Title: Akkermansia muciniphila rpsE, Small ribosomal subunit protein uS5

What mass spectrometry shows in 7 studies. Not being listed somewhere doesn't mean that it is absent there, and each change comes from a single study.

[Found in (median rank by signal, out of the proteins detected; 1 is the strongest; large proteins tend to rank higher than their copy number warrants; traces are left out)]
cultured cells  #60 of 1300 (5 studies, 22 to 400)
feces (Mus musculus with Bacteroides caecimuris with Akkermansia muciniphila)  #800 of 3900 (1 study)

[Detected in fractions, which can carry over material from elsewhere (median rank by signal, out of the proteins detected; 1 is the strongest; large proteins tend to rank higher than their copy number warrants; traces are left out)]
cultured cells, extracellular vesicles  #40 of 1200 (1 study)
cultured cells, EV-free supernatant  #160 of 1000 (1 study)

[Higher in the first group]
feces of gnotobiotic mice colonized with Bacteroides caecimuris; added Akkermansia muciniphila vs Bacteroides caecimuris alone, in control mice: quantified only in wild type, +Akkermansia (n=6)
feces of gnotobiotic mice colonized with Bacteroides caecimuris; added Akkermansia muciniphila vs Bacteroides caecimuris alone, in Hsp60-deleted mice: quantified only in Hsp60 deletion, +Akkermansia (n=6)